== RWDD1 (RWD domain containing 1), Bos taurus ==

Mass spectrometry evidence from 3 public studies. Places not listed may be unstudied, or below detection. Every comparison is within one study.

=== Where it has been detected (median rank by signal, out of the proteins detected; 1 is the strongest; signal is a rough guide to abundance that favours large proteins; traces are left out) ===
myoblasts | rank 640 of 4800 (1 study)
testis | rank 1700 of 4400 (1 study)
submandibular gland | rank 1500 of 3100 (1 study)

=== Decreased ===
primary bovine myoblast lines derived from skeletal muscle and expanded in culture | conventional differentiation medium vs undifferentiated myoblasts in myoblast medium | 1.6x (n=2)